# Proteome of cdc20 meiotic-null versus wild-type SK1 budding yeast at 10 h of sporulation

Cdc20 activates the anaphase-promoting complex, which triggers anaphase by marking securin and cyclins for degradation. In the cdc20 meiotic-null strain, CDC20 is placed under the CLB2 promoter, which is shut off during meiosis, so cells arrest in metaphase I. Diploid SK1 Saccharomyces cerevisiae of this strain and wild type were compared after 10 h in sporulation medium by label-free SWATH mass spectrometry.

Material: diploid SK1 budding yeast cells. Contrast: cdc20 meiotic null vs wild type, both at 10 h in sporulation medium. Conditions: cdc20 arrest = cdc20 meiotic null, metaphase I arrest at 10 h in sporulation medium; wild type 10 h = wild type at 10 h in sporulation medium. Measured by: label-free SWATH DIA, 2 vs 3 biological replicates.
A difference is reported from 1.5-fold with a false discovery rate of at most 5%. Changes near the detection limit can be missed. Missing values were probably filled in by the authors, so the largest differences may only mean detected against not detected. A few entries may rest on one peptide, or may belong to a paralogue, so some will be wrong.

Of 2996 proteins tested, 7 were higher and none lower in “cdc20 arrest” than in “wild type 10 h”.

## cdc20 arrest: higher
PDS1 – Securin	8.2-fold, 2/2 agree
CLB4 – G2/mitotic-specific cyclin-4	6.6-fold, 2/2 agree
NDT80 – Meiosis-specific transcription factor NDT80	3.9-fold, 2/2 agree
SPO74 – Sporulation-specific protein 74	3.6-fold, 2/2 agree
MIP6 – RNA-binding protein MIP6	3-fold, 2/2 agree
CNM67 – Chaotic nuclear migration protein 67	2.7-fold, 2/2 agree
CDC5 – Cell cycle serine/threonine-protein kinase CDC5/MSD2	2.1-fold, 2/2 agree

Proteins higher in the arrested mutant include securin (PDS1), the B-type cyclin CLB4 and the Polo kinase CDC5, all normally degraded once the anaphase-promoting complex is active, as well as NDT80 and the spindle pole body component CNM67.